# Chlamydomonas reinhardtii CHLRE_07g343700v5 – dihydrolipoyllysine-residue succinyltransferase

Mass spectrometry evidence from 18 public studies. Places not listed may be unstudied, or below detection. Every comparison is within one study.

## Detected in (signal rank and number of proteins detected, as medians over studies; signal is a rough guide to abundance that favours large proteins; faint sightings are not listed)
cultured cells	no. 400 of 2700 (15 studies, middle half 240 to 500)

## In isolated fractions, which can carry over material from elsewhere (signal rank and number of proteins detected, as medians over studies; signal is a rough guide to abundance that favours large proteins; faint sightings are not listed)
cultured cells, thylakoid membranes	no. 75 of 1300 (1 study)
cultured cells, thylakoids	no. 270 of 2200 (1 study)
cultured cells, membranes	no. 350 of 1800 (1 study)